== Xenopus tropicalis pgm2 Phosphoglucomutase-2 ==

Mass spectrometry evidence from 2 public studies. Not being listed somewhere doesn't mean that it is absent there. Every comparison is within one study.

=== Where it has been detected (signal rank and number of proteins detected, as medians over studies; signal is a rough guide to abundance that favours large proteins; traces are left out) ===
- embryo	#440 of 1900 (1 study)
- toe tip	#900 of 2300 (1 study)
- toe tip with claw	#910 of 2100 (1 study)
- back skin	#1200 of 2100 (1 study)

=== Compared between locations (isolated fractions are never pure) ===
- clawed inner toe tips vs back skin [Xenopus tropicalis]: 2.2-fold higher (n=3)